**Septin (SEPTIN11), Sus scrofa**

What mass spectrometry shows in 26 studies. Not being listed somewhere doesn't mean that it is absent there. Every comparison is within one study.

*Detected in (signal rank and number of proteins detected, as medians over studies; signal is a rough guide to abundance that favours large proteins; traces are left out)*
- cerebral cortex [rank 110 of 4600 (1 study)]
- caudate nucleus [rank 120 of 5100 (1 study)]
- pituitary gland [rank 350 of 6400 (1 study)]
- endometrium [rank 320 of 5100 (1 study)]
- lung lower lobe [rank 300 of 3200 (1 study)]
- airway leukocytes [rank 280 of 2400 (1 study)]
- lung upper lobe [rank 320 of 2900 (1 study)]
- lung [rank 410 of 4200 (2 studies, 250 to 570)]
- lung [rank 460 of 4600 (1 study)]
- pancreatic ductal organoids [rank 700 of 8300 (1 study)]
- anterior pituitary cells [rank 800 of 6400 (1 study)]
- duodenum [rank 670 of 3500 (1 study)]
- jejunum [rank 710 of 3500 (1 study)]
- proximal colon [rank 750 of 3500 (1 study)]
- cecum [rank 790 of 3500 (1 study)]
- longissimus dorsi muscle [rank 990 of 5100 (1 study)]
- kidney [rank 820 of 3300 (1 study)]
- IPEC-J2 cells [rank 680 of 2000 (1 study)]
- stomach pylorus [rank 870 of 3000 (1 study)]
- IPEC-J2 cells (Sus scrofa with Salmonella enterica) [rank 730 of 2100 (1 study)]
- heart [rank 600 of 1400 (1 study)]
- ileum [rank 950 of 3300 (1 study)]
- artery [rank 770 of 2100 (1 study)]
- breast [rank 780 of 2200 (1 study)]
- glomerulus [rank 660 of 1400 (1 study)]
- small intestine submucosa [rank 700 of 1300 (1 study)]
- liver [rank 1300 of 3700 (2 studies, 1100 to 1500)]
- distal colon [rank 1200 of 3200 (1 study)]
- stomach fundus [rank 1100 of 2400 (1 study)]
- pancreas [rank 2000 of 6500 (2 studies, 1900 to 2000)]
- oocytes [rank 1100 of 1700 (1 study)]
- heart left ventricle [rank 1900 of 3500 (1 study)]
- skeletal muscle [rank 1900 of 3000 (1 study)]
- granulosa cells [rank 2100 of 3100 (1 study)]

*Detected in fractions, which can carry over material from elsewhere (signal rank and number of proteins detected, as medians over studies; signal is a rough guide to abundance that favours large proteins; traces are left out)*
- stomach, decellularized extracellular matrix [rank 100 of 660 (1 study)]
- small intestine, decellularized extracellular matrix [rank 140 of 730 (1 study)]

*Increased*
- Duchenne muscular dystrophy model (DMD exon 52 deletion) vs wild type, in skeletal muscle (tibialis cranialis) of 3.5-month-old pigs: 1.7× (n=3)

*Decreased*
- 6 months vs 0 months old, large-body Lijiang pigs, in longissimus dorsi muscle of large-body Lijiang pigs: 2.2× (n=3)
- 6 months vs 0 months old, small-body Lijiang pigs, in longissimus dorsi muscle of small-body Lijiang pigs: 1.8× (n=3)